## PRRT2 (Proline rich transmembrane protein 2) in Macaca mulatta

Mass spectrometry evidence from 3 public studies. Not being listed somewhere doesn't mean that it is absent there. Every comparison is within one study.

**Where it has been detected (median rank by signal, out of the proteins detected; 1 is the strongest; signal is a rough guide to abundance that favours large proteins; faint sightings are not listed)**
- primary visual cortex; no. 110 of 1200 (1 study)
- entorhinal cortex; no. 120 of 1300 (1 study)
- supramarginal gyrus; no. 270 of 6200 (1 study)
- dorsolateral prefrontal cortex; no. 120 of 1100 (1 study)
- hippocampus; no. 680 of 5800 (1 study)
- hypothalamus; no. 710 of 6100 (1 study)

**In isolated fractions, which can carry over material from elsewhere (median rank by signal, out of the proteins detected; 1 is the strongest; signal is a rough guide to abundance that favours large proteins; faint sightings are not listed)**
- prefrontal cortex, heat-stable fraction; no. 230 of 1200 (1 study)